LOC_Os03g62110 Nicotinate phosphoribosyltransferase, Oryza sativa

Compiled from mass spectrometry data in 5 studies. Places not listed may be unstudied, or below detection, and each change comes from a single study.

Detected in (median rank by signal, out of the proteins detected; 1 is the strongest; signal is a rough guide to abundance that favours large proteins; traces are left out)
anther | rank 730 of 1600 (1 study)
leaf | rank 1700 of 6200 (3 studies, 1700 to 4700)
leaf (Oryza sativa with Magnaporthe oryzae) | rank 1300 of 2300 (1 study)
shoot | rank 2300 of 4300 (1 study)
shoot (Oryza sativa with Rhizoctonia solani) | rank 2300 of 4300 (1 study)